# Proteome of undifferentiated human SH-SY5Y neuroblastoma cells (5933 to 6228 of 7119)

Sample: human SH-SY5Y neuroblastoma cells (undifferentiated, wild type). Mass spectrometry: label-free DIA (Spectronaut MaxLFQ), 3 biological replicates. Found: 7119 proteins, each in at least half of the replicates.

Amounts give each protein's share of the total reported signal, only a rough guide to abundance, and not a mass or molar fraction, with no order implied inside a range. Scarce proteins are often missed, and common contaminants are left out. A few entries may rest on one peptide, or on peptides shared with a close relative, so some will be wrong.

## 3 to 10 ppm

| Symbol | Accession | Description |
| --- | --- | --- |
| AMZ2 | Q86W34 | Archaemetzincin-2 |
| ASB6 | Q9NWX5 | Ankyrin repeat and SOCS box protein 6 |
| BLTP2 | Q14667 | Bridge-like lipid transfer protein family member 2 |
| BRMS1 | Q9HCU9 | Breast cancer metastasis-suppressor 1 |
| C3orf38 | Q5JPI3 | Uncharacterized protein C3orf38 |
| CC2D1B | Q5T0F9 | Coiled-coil and C2 domain-containing protein 1B |
| CCNL1 | Q9UK58 | Cyclin-L1 |
| CENPK | Q9BS16 | Centromere protein K |
| CEP250 | Q9BV73 | Centrosome-associated protein CEP250 |
| CEP78 | Q5JTW2 | Centrosomal protein of 78 kDa |
| CHCHD5 | Q9BSY4 | Coiled-coil-helix-coiled-coil-helix domain-containing protein 5 |
| CHPF | Q8IZ52 | Chondroitin sulfate synthase 2 |
| CHPF2 | Q9P2E5 | Chondroitin sulfate glucuronyltransferase |
| DAB2IP | Q5VWQ8 | Disabled homolog 2-interacting protein |
| DDX51 | Q8N8A6 | ATP-dependent RNA helicase DDX51 |
| DGAT1 | O75907 | Diacylglycerol O-acyltransferase 1 |
| DHX32 | Q7L7V1 | Putative pre-mRNA-splicing factor ATP-dependent RNA helicase DHX32 |
| EMC9 | Q9Y3B6 | ER membrane protein complex subunit 9 |
| EXT2 | Q93063 | Exostosin-2 |
| FRA10AC1 | Q70Z53 | Protein FRA10AC1 |
| GATAD1 | Q8WUU5 | GATA zinc finger domain-containing protein 1 |
| GPRASP2 | Q96D09 | G-protein coupled receptor-associated sorting protein 2 |
| H7C0S8 | H7C0S8 | readthrough, Argininosuccinate lyase |
| HABP4 | Q5JVS0 | Intracellular hyaluronan-binding protein 4 |
| HAUS3 | Q68CZ6 | HAUS augmin-like complex subunit 3 |
| IFIT5 | Q13325 | Interferon-induced protein with tetratricopeptide repeats 5 |
| INO80C | Q6PI98 | INO80 complex subunit C |
| KAT2A | Q92830 | Histone acetyltransferase KAT2A |
| MAF1 | Q9H063 | Repressor of RNA polymerase III transcription MAF1 homolog |
| MARK1 | Q9P0L2 | Serine/threonine-protein kinase MARK1 |
| MED19 | A0JLT2 | Mediator of RNA polymerase II transcription subunit 19 |
| MLXIP | Q9HAP2 | MLX-interacting protein |
| MRPL51 | Q4U2R6 | Large ribosomal subunit protein mL51 |
| NEMP1 | O14524 | Nuclear envelope integral membrane protein 1 |
| NFRKB | Q6P4R8 | Nuclear factor related to kappa-B-binding protein |
| NIBAN1 | Q9BZQ8 | Protein Niban 1 |
| NTHL1 | P78549 | Endonuclease III-like protein 1 |
| NXT2 | Q9NPJ8 | NTF2-related export protein 2 |
| PCDHB3 | Q9Y5E6 | Protocadherin beta-3 |
| PHF12 | Q96QT6 | PHD finger protein 12 |
| PHKA2 | P46019 | Phosphorylase b kinase regulatory subunit alpha, liver isoform |
| PHLDB2 | Q86SQ0 | Pleckstrin homology-like domain family B member 2 |
| PIKFYVE | Q9Y2I7 | 1-phosphatidylinositol 3-phosphate 5-kinase |
| POMK | Q9H5K3 | Protein O-mannose kinase |
| PPP2R2D | Q66LE6 | Serine/threonine-protein phosphatase 2A 55 kDa regulatory subunit B delta isoform |
| PRPF39 | Q86UA1 | Pre-mRNA-processing factor 39 |
| RAD51AP1 | Q96B01 | RAD51-associated protein 1 |
| RCE1 | Q9Y256 | CAAX prenyl protease 2 |
| RIOK3 | O14730 | Serine/threonine-protein kinase RIO3 |
| SCAP | Q12770 | Sterol regulatory element-binding protein cleavage-activating protein |
| SCAPER | Q9BY12 | S phase cyclin A-associated protein in the endoplasmic reticulum |
| SEC22A | Q96IW7 | Vesicle-trafficking protein SEC22a |
| SNX11 | Q9Y5W9 | Sorting nexin-11 |
| SPECC1 | A0A7I2V416 | Isoform of Q5M775, Cytospin-B |
| SPRYD4 | Q8WW59 | SPRY domain-containing protein 4 |
| STXBP4 | Q6ZWJ1 | Syntaxin-binding protein 4 |
| SYT4 | Q9H2B2 | Synaptotagmin-4 |
| TBCK | Q8TEA7 | TBC domain-containing protein kinase-like protein |
| TMEM126B | Q8IUX1 | Complex I assembly factor TMEM126B, mitochondrial |
| TMEM208 | Q9BTX3 | Transmembrane protein 208 |
| TMEM229A | B2RXF0 | Transmembrane protein 229A |
| TMPPE | Q6ZT21 | Transmembrane protein with metallophosphoesterase domain |
| TNRC6A | Q8NDV7 | Trinucleotide repeat-containing gene 6A protein |
| TOR2A | Q5JU69 | Torsin-2A |
| TRMU | O75648 | Mitochondrial tRNA-specific 2-thiouridylase 1 |
| UBAP1 | Q9NZ09 | Ubiquitin-associated protein 1 |
| WDR89 | Q96FK6 | WD repeat-containing protein 89 |
| ZC3H7A | Q8IWR0 | Zinc finger CCCH domain-containing protein 7A |
| ZDHHC17 | Q8IUH5 | Palmitoyltransferase ZDHHC17 |
| ZMYM1 | Q5SVZ6 | Zinc finger MYM-type protein 1 |
| ZNF250 | P15622 | Zinc finger protein 250 |
| ZNF316 | A6NFI3 | Zinc finger protein 316 |
| ZNF669 | Q96BR6 | Zinc finger protein 669 |

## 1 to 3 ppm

| Gene name | Accession | Protein |
| --- | --- | --- |
| ABCB10 | Q9NRK6 | ATP-binding cassette sub-family B member 10, mitochondrial |
| ABHD16A | O95870 | Phosphatidylserine lipase ABHD16A |
| ABHD5 | Q8WTS1 | 1-acylglycerol-3-phosphate O-acyltransferase ABHD5 |
| ACADS | P16219 | Short-chain specific acyl-CoA dehydrogenase, mitochondrial |
| ACTR8 | Q9H981 | Actin-related protein 8 |
| ADAMTS19 | Q8TE59 | A disintegrin and metalloproteinase with thrombospondin motifs 19 |
| ADGRG2 | Q8IZP9 | Adhesion G-protein coupled receptor G2 |
| ADNP2 | Q6IQ32 | Activity-dependent neuroprotector homeobox protein 2 |
| ALMS1 | Q8TCU4 | Centrosome-associated protein ALMS1 |
| ANKRD50 | Q9ULJ7 | Ankyrin repeat domain-containing protein 50 |
| ANTKMT | Q9BQD7 | Adenine nucleotide translocase lysine N-methyltransferase |
| AP5B1 | Q2VPB7 | AP-5 complex subunit beta-1 |
| ARG2 | P78540 | Arginase-2, mitochondrial |
| ARHGAP10 | A1A4S6 | Rho GTPase-activating protein 10 |
| ARHGAP12 | Q8IWW6 | Rho GTPase-activating protein 12 |
| ARHGAP19 | Q14CB8 | Rho GTPase-activating protein 19 |
| ARLN | Q8WVX3 | Sarcoplasmic/endoplasmic reticulum calcium ATPase regulator ARLN |
| ARSA | P15289 | Arylsulfatase A |
| ATCAY | Q86WG3 | Caytaxin |
| ATG16L1 | Q676U5 | Autophagy-related protein 16-1 |
| ATG2A | Q2TAZ0 | Autophagy-related protein 2 homolog A |
| B2M | P61769 | Beta-2-microglobulin |
| BAZ2B | Q9UIF8 | Bromodomain adjacent to zinc finger domain protein 2B |
| BBS7 | Q8IWZ6 | BBSome complex member BBS7 |
| BCL7B | Q9BQE9 | B-cell CLL/lymphoma 7 protein family member B |
| BCL9L | Q86UU0 | B-cell CLL/lymphoma 9-like protein |
| BLM | P54132 | RecQ-like DNA helicase BLM |
| BRCA1 | P38398 | Breast cancer type 1 susceptibility protein |
| BRF1 | Q92994 | Transcription factor IIIB 90 kDa subunit |
| BTBD2 | Q9BX70 | BTB/POZ domain-containing protein 2 |
| C1orf43 | Q9BWL3 | Protein C1orf43 |
| C2orf69 | Q8N8R5 | Mitochondrial protein C2orf69 |
| C6orf89 | Q6UWU4 | Bombesin receptor-activated protein C6orf89 |
| CBARP | Q8N350 | Voltage-dependent calcium channel beta subunit-associated regulatory protein |
| CCDC59 | Q9P031 | Thyroid transcription factor 1-associated protein 26 |
| CCDC82 | Q8N4S0 | Coiled-coil domain-containing protein 82 |
| CDC37L1 | Q7L3B6 | Hsp90 co-chaperone Cdc37-like 1 |
| CDK2AP1 | O14519 | Cyclin-dependent kinase 2-associated protein 1 |
| CDK5RAP1 | Q96SZ6 | Mitochondrial tRNA methylthiotransferase CDK5RAP1 |
| CDR2 | Q01850 | Cerebellar degeneration-related protein 2 |
| CENPP | Q6IPU0 | Centromere protein P |
| CENPQ | Q7L2Z9 | Centromere protein Q |
| CGREF1 | Q99674 | Cell growth regulator with EF hand domain protein 1 |
| CHM | P24386 | Rab proteins geranylgeranyltransferase component A 1 |
| CHML | P26374 | Rab proteins geranylgeranyltransferase component A 2 |
| CLK2 | P49760 | Dual specificity protein kinase CLK2 |
| CLK3 | P49761 | Dual specificity protein kinase CLK3 |
| COX6A1 | P12074 | Cytochrome c oxidase subunit 6A1, mitochondrial |
| CUTC | Q9NTM9 | Copper homeostasis protein cutC homolog |
| CWC25 | Q9NXE8 | Pre-mRNA-splicing factor CWC25 homolog |
| CYB5R2 | Q6BCY4 | NADH-cytochrome b5 reductase 2 |
| DCUN1D3 | Q8IWE4 | DCN1-like protein 3 |
| DENND6A | Q8IWF6 | Protein DENND6A |
| DGCR8 | Q8WYQ5 | Microprocessor complex subunit DGCR8 |
| DIP2A | Q14689 | Disco-interacting protein 2 homolog A |
| DNAJB4 | Q9UDY4 | DnaJ homolog subfamily B member 4 |
| DNAJC14 | Q6Y2X3 | DnaJ homolog subfamily C member 14 |
| DNAJC21 | Q5F1R6 | DnaJ homolog subfamily C member 21 |
| DNAJC30 | Q96LL9 | DnaJ homolog subfamily C member 30, mitochondrial |
| DPF1 | Q92782 | Zinc finger protein neuro-d4 |
| DTNBP1 | Q96EV8 | Dysbindin |
| ECT2 | Q9H8V3 | Protein ECT2 |
| ELOVL5 | Q9NYP7 | Very long chain fatty acid elongase 5 |
| ESRRA | P11474 | Steroid hormone receptor ERR1 |
| FAM83D | Q9H4H8 | Protein FAM83D |
| FBRSL1 | Q9HCM7 | Fibrosin-1-like protein |
| FBXO3 | Q9UK99 | F-box only protein 3 |
| FEZ2 | Q9UHY8 | Fasciculation and elongation protein zeta-2 |
| FKBPL | Q9UIM3 | FK506-binding protein-like |
| FSAF1 | Q8NDD1 | 40S small subunit processome assembly factor 1 |
| GBA2 | Q9HCG7 | Non-lysosomal glucosylceramidase |
| GCC2 | Q8IWJ2 | GRIP and coiled-coil domain-containing protein 2 |
| GOLGA1 | Q92805 | Golgin subfamily A member 1 |
| H1-6 | P22492 | Histone H1t |
| HACE1 | Q8IYU2 | E3 ubiquitin-protein ligase HACE1 |
| HGF | P14210 | Hepatocyte growth factor |
| HIGD1A | Q9Y241 | HIG1 domain family member 1A, mitochondrial |
| HMOX1 | P09601 | Heme oxygenase 1 |
| HPS5 | Q9UPZ3 | BLOC-2 complex member HPS5 |
| HRAS | P01112 | GTPase HRas |
| ID1 | P41134 | DNA-binding protein inhibitor ID-1 |
| IFI27L2 | Q9H2X8 | Interferon alpha-inducible protein 27-like protein 2 |
| IFT122 | A0A8I5KP73 | Isoform of Q9HBG6, Intraflagellar transport protein 122 homolog |
| IL17RD | Q8NFM7 | Interleukin-17 receptor D |
| ISG15 | P05161 | Ubiquitin-like protein ISG15 |
| ITGA6 | P23229 | Integrin alpha-6 |
| KAT14 | Q9H8E8 | Cysteine-rich protein 2-binding protein |
| KBTBD2 | Q8IY47 | Kelch repeat and BTB domain-containing protein 2 |
| KCTD10 | Q9H3F6 | BTB/POZ domain-containing adapter for CUL3-mediated RhoA degradation protein 3 |
| KCTD2 | Q14681 | BTB/POZ domain-containing protein KCTD2 |
| KDM5A | P29375 | Lysine-specific demethylase 5A |
| KIF20B | Q96Q89 | Kinesin-like protein KIF20B |
| KRTCAP2 | Q8N6L1 | Dolichyl-diphosphooligosaccharide--protein glycosyltransferase subunit KCP2 |
| LGALS8 | O00214 | Galectin-8 |
| LRRC8D | Q7L1W4 | Volume-regulated anion channel subunit LRRC8D |
| LYRM4 | Q9HD34 | LYR motif-containing protein 4 |
| MAGEA3 | P43357 | Melanoma-associated antigen 3 |
| MAGI3 | Q5TCQ9 | Membrane-associated guanylate kinase, WW and PDZ domain-containing protein 3 |
| MBIP | Q9NS73 | MAP3K12-binding inhibitory protein 1 |
| MCL1 | Q07820 | Induced myeloid leukemia cell differentiation protein Mcl-1 |
| MCM10 | Q7L590 | Protein MCM10 homolog |
| MCRS1 | Q96EZ8 | Microspherule protein 1 |
| MELTF | P08582 | Melanotransferrin |
| MEX3D | Q86XN8 | RNA-binding protein MEX3D |
| MFSD1 | Q9H3U5 | Lysosomal dipeptide transporter MFSD1 |
| MLST8 | Q9BVC4 | Target of rapamycin complex subunit LST8 |
| MOB3B/MOB3A | Q86TA1 | MOB kinase activator 3B |
| MSL1 | Q68DK7 | Male-specific lethal 1 homolog |
| MTCH1 | Q9NZJ7 | Mitochondrial carrier homolog 1 |
| N4BP1 | O75113 | NEDD4-binding protein 1 |
| NADK | O95544 | NAD kinase |
| NDUFC1 | O43677 | NADH dehydrogenase [ubiquinone] 1 subunit C1, mitochondrial |
| NECTIN1 | Q15223 | Nectin-1 |
| NEIL2 | Q969S2 | Endonuclease 8-like 2 |
| NEK1 | Q96PY6 | Serine/threonine-protein kinase Nek1 |
| NEURL4 | Q96JN8 | Neuralized-like protein 4 |
| NEXN | Q0ZGT2 | Nexilin |
| NIN | Q8N4C6 | Ninein |
| NPTN | Q9Y639 | Neuroplastin |
| NSUN6 | Q8TEA1 | tRNA (cytosine(72)-C(5))-methyltransferase NSUN6 |
| OPTN | Q96CV9 | Optineurin |
| OTUD5 | Q96G74 | OTU domain-containing protein 5 |
| PAK3 | O75914 | Serine/threonine-protein kinase PAK 3 |
| PAN2 | Q504Q3 | PAN2-PAN3 deadenylation complex catalytic subunit PAN2 |
| PANK3 | Q9H999 | Pantothenate kinase 3 |
| PARP2 | Q9UGN5 | Poly [ADP-ribose] polymerase 2 |
| PCGF1 | Q9BSM1 | Polycomb group RING finger protein 1 |
| PCNX3 | Q9H6A9 | Pecanex-like protein 3 |
| PEDS1 | A5PLL7 | Plasmanylethanolamine desaturase 1 |
| PGAP1 | Q75T13 | GPI inositol-deacylase |
| PIP5K1A | Q99755 | Phosphatidylinositol 4-phosphate 5-kinase type-1 alpha |
| PLEKHA1 | Q9HB21 | Pleckstrin homology domain-containing family A member 1 |
| PLEKHM2 | Q8IWE5 | Pleckstrin homology domain-containing family M member 2 |
| PLXNA3 | P51805 | Plexin-A3 |
| POLE2 | P56282 | DNA polymerase epsilon subunit 2 |
| PPM1L | Q5SGD2 | Protein phosphatase 1L |
| PPM1M | Q96MI6 | Protein phosphatase 1M |
| PPP1R3D | O95685 | Protein phosphatase 1 regulatory subunit 3D |
| PRKAB2 | O43741 | 5'-AMP-activated protein kinase subunit beta-2 |
| PRKCZ | Q05513 | Protein kinase C zeta type |
| PTDSS2 | Q9BVG9 | Phosphatidylserine synthase 2 |
| PTP4A2 | Q12974 | Protein tyrosine phosphatase type IVA 2 |
| PTPRF | P10586 | Receptor-type tyrosine-protein phosphatase F |
| PWWP3A | Q2TAK8 | PWWP domain-containing DNA repair factor 3A |
| RAD17 | O75943 | Cell cycle checkpoint protein RAD17 |
| RADIL | Q96JH8 | Ras-associating and dilute domain-containing protein |
| RASA2 | Q15283 | Ras GTPase-activating protein 2 |
| RASA4 | O43374 | Ras GTPase-activating protein 4 |
| RASSF4 | Q9H2L5 | Ras association domain-containing protein 4 |
| RBM45 | Q8IUH3 | RNA-binding protein 45 |
| RBM4B | Q9BQ04 | RNA-binding protein 4B |
| RBPMS2 | Q6ZRY4 | RNA-binding protein with multiple splicing 2 |
| REEP4 | Q9H6H4 | Receptor expression-enhancing protein 4 |
| RFX7 | Q2KHR2 | DNA-binding protein RFX7 |
| RHOBTB3 | O94955 | Rho-related BTB domain-containing protein 3 |
| RHPN2 | Q8IUC4 | Rhophilin-2 |
| RNASEH1 | O60930 | Ribonuclease H1 |
| RSRC1 | Q96IZ7 | Serine/Arginine-related protein 53 |
| SALL2 | Q9Y467 | Sal-like protein 2 |
| SATB1 | Q01826 | DNA-binding protein SATB1 |
| SENP1 | Q9P0U3 | Sentrin-specific protease 1 |
| SFXN4 | Q6P4A7 | Sideroflexin-4 |
| SH2B1 | Q9NRF2 | SH2B adapter protein 1 |
| SHF | A0A8I5QJ71 | Isoform of Q7M4L6, SH2 domain-containing adapter protein F |
| SIK2 | Q9H0K1 | Serine/threonine-protein kinase SIK2 |
| SLC25A33 | Q9BSK2 | Solute carrier family 25 member 33 |
| SLC27A1 | Q6PCB7 | Long-chain fatty acid transport protein 1 |
| SLC35B4 | Q969S0 | Nucleotide sugar transporter SLC35B4 |
| SLC4A2 | P04920 | Anion exchange protein 2 |
| SLC9A6 | Q92581 | Sodium/hydrogen exchanger 6 |
| SLIT3 | O75094 | Slit homolog 3 protein |
| SMAD5 | Q99717 | Mothers against decapentaplegic homolog 5 |
| SNX18 | Q96RF0 | Sorting nexin-18 |
| SNX29 | Q8TEQ0 | Sorting nexin-29 |
| SNX30 | Q5VWJ9 | Sorting nexin-30 |
| SPATA33 | Q96N06 | Spermatogenesis-associated protein 33 |
| TAF8 | Q7Z7C8 | Transcription initiation factor TFIID subunit 8 |
| TAF9B | Q9HBM6 | Transcription initiation factor TFIID subunit 9B |
| TBC1D25 | Q3MII6 | TBC1 domain family member 25 |
| TBCEL | Q5QJ74 | Tubulin-specific chaperone cofactor E-like protein |
| TCEAL1 | Q15170 | Transcription elongation factor A protein-like 1 |
| TCEANC2 | Q96MN5 | Transcription elongation factor A N-terminal and central domain-containing protein 2 |
| TECPR2 | O15040 | Tectonin beta-propeller repeat-containing protein 2 |
| THEM4 | Q5T1C6 | Acyl-coenzyme A thioesterase THEM4 |
| TIFA | Q96CG3 | TRAF-interacting protein with FHA domain-containing protein A |
| TIMM17A | Q99595 | Mitochondrial import inner membrane translocase subunit Tim17-A |
| TIMM29 | Q9BSF4 | Mitochondrial import inner membrane translocase subunit Tim29 |
| TMEM248 | Q9NWD8 | Transmembrane protein 248 |
| TMLHE | Q9NVH6 | Trimethyllysine dioxygenase, mitochondrial |
| TOP3B | O95985 | DNA topoisomerase 3-beta-1 |
| TRAM1 | Q15629 | Translocating chain-associated membrane protein 1 |
| TRAPPC10 | P48553 | Trafficking protein particle complex subunit 10 |
| TRIM36 | Q9NQ86 | E3 ubiquitin-protein ligase TRIM36 |
| TRIM41 | Q8WV44 | E3 ubiquitin-protein ligase TRIM41 |
| TSPAN8 | P19075 | Tetraspanin-8 |
| TTC13 | Q8NBP0 | Tetratricopeptide repeat protein 13 |
| TTC21B | Q7Z4L5 | Tetratricopeptide repeat protein 21B |
| TTPAL | Q9BTX7 | Alpha-tocopherol transfer protein-like |
| TUBGCP5 | Q96RT8 | Gamma-tubulin complex component 5 |
| TXNDC15 | Q96J42 | Thioredoxin domain-containing protein 15 |
| UBE3B | Q7Z3V4 | Ubiquitin-protein ligase E3B |
| UBR3 | Q6ZT12 | E3 ubiquitin-protein ligase UBR3 |
| UEVLD | Q8IX04 | Ubiquitin-conjugating enzyme E2 variant 3 |
| USP32 | Q8NFA0 | Ubiquitin carboxyl-terminal hydrolase 32 |
| USP36 | Q9P275 | Ubiquitin carboxyl-terminal hydrolase 36 |
| VARS2 | A0A0G2JL52 | Isoform of Q5ST30, Valine--tRNA ligase |
| VEZT | Q9HBM0 | Vezatin |
| WIPI1 | Q5MNZ9 | WD repeat domain phosphoinositide-interacting protein 1 |
| WWP2 | O00308 | NEDD4-like E3 ubiquitin-protein ligase WWP2 |
| YBEY | P58557 | Endoribonuclease YbeY |
| ZBTB21 | Q9ULJ3 | Zinc finger and BTB domain-containing protein 21 |
| ZFTRAF1 | P0DTL6 | Zinc finger TRAF-type-containing protein 1 |
| ZFYVE26 | Q68DK2 | Zinc finger FYVE domain-containing protein 26 |
| ZFYVE9 | O95405 | Zinc finger FYVE domain-containing protein 9 |
| ZNF10/ZNF774/ZNF782/… | P21506 | Zinc finger protein 10 |
| ZNF3 | P17036 | Zinc finger protein 3 |
| ZNF580 | Q9UK33 | Zinc finger protein 580 |
| ZNF644 | Q9H582 | Zinc finger protein 644 |
| ZNF706 | Q9Y5V0 | Zinc finger protein 706 |
| ZNF8 | P17098 | Zinc finger protein 8 |
| ZNF830 | Q96NB3 | Zinc finger protein 830 |
| ZNG1A | Q9BRT8 | Zinc-regulated GTPase metalloprotein activator 1A |
| ZSCAN18 | Q8TBC5 | Zinc finger and SCAN domain-containing protein 18 |